**PDYN (Proenkephalin-B) in Homo sapiens**

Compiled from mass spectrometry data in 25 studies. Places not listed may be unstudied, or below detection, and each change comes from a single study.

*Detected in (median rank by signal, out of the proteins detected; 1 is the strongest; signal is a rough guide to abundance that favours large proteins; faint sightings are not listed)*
• substantia nigra; no. 470 of 4800 (3 studies, 260 to 520)
• Ewing sarcoma cells; no. 800 of 7300 (1 study)
• SW1463 cells; no. 1700 of 8600 (1 study)
• cerebrospinal fluid; no. 660 of 1100 (7 studies, 330 to 730)
• hippocampus; no. 2400 of 4100 (2 studies, 2000 to 2800)
• brain; no. 2700 of 5100 (1 study)
• enteroids; no. 3500 of 6300 (1 study)
• intestinal epithelial cell monolayers; no. 3400 of 5500 (1 study)
• cerebral cortex; no. 3900 of 5600 (1 study)

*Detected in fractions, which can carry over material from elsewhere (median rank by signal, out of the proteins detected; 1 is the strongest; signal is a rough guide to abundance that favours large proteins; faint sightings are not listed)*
• caudate nucleus, extracellular vesicles; no. 220 of 840 (1 study)
• hippocampus, extracellular vesicles; no. 250 of 870 (1 study)
• substantia nigra, neuromelanin granules; no. 430 of 1800 (1 study)

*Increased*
• human EW-7 Ewing sarcoma cells with doxycycline-inducible EWSR1-FLI1 shRNA | doxycycline-induced EWSR1-FLI1 knockdown vs untreated | 1.7× (n=3)
• human induced pluripotent stem cells differentiated into keratinocytes in culture | day 17 of differentiation vs day 0 | 8.2× (n=5)
• human LUHMES cells differentiated towards neurons in culture | day 15 of differentiation vs day 0, wild type | 5.8× (n=3)
• human MHH-ES-1 Ewing sarcoma cells with doxycycline-inducible EWSR1-FLI1 shRNA | doxycycline-induced EWSR1-FLI1 knockdown vs untreated | 2× (n=3)
• human POE Ewing sarcoma cells with doxycycline-inducible EWSR1-FLI1 shRNA | doxycycline-induced EWSR1-FLI1 knockdown vs untreated | 1.5× (n=3)
• human RD-ES Ewing sarcoma cells with doxycycline-inducible EWSR1-FLI1 shRNA | doxycycline-induced EWSR1-FLI1 knockdown vs untreated | 1.6× (n=3)

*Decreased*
• cerebrospinal fluid from human donors | 1% blood spike-in vs no blood | 5.6× (n=4)
• FACS-sorted erythroid cells from in vitro differentiation of human CD34+ hematopoietic stem and progenitor cells | late basophilic stage vs proerythroblast/early basophilic stage | 1.6× (n=4)
• FACS-sorted erythroid cells from in vitro differentiation of human CD34+ hematopoietic stem and progenitor cells | polychromatophilic stage vs late basophilic stage | 1.8× (n=4)

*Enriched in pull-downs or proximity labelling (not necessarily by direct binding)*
• streptavidin pull-downs of biotin-phenol-labeled proteins from human UW228 medulloblastoma cells expressing FRS2 fusions | FRS2-APEX2 pull-down vs FRS2-mNeonGreen no-APEX control, in serum-free medium | quantified only in APEX2 serum-free (n=3)

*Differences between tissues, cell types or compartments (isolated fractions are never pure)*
• Homo sapiens cerebrospinal fluid | extracellular vesicles vs input CSF | quantified only in input CSF (n=2, technical repeats)

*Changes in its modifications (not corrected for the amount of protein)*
• S125 phosphorylation (P01213): human pancreatic ductal adenocarcinoma cells | copanlisib plus subasumstat (24 h) vs vehicle control (24 h) | 3.1× lower (n=3)